## Bos taurus SCPEP1 (Carboxypeptidase)

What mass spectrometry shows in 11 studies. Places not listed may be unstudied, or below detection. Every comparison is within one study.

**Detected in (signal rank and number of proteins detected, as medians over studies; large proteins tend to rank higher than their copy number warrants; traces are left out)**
- blastocyst; rank 920 of 2200 (2 studies, 910 to 930)
- kidney; rank 1500 of 5200 (1 study)
- myoblasts; rank 1700 of 4800 (1 study)
- granulosa cells; rank 1900 of 4100 (1 study)
- arcuate nucleus; rank 2300 of 4300 (1 study)
- testis; rank 2500 of 4400 (1 study)
- submandibular gland; rank 2200 of 3100 (1 study)
- anterior pituitary; rank 2400 of 3800 (1 study)

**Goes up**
- pregnancy month >7 vs month 1-2 — corpus luteum of German Fleckvieh dairy cows — 1.8-fold (n=8)
- blastocyst vs 8-12 cell stage — pools of 4 in vivo-developed embryos from Holstein donor cows — 9.1-fold (n=4)